**PA3124, Probable transcriptional regulator, Pseudomonas aeruginosa**

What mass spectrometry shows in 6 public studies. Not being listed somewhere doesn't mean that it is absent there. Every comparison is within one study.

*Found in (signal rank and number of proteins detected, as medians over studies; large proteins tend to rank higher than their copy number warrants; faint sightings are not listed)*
cultured cells (Pseudomonas aeruginosa with Pseudomonas phage phiKZ); rank 1100 of 3300 (1 study)
cultured cells (Pseudomonas aeruginosa with Pseudomonas phage WCHPA-P1); rank 2000 of 3400 (1 study)
cultured cells; rank 2600 of 3800 (4 studies, 990 to 2700)

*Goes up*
oxaborole-resistant mutant 11 vs wild type [Pseudomonas aeruginosa cultured in LB medium to early stationary phase]: 2.2x (n=4)